**SPS1 (Probable sucrose-phosphate synthase 1), Oryza sativa**

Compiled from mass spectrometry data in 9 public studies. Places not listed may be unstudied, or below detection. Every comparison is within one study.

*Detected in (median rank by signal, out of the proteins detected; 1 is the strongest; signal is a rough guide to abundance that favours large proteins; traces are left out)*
anther	no. 16 of 1700 (1 study)
leaf (Oryza sativa with Magnaporthe oryzae)	no. 240 of 2300 (1 study)
leaf	no. 580 of 6200 (7 studies, 200 to 2900)
seed	no. 2300 of 6000 (1 study)
seedling	no. 2000 of 4200 (1 study)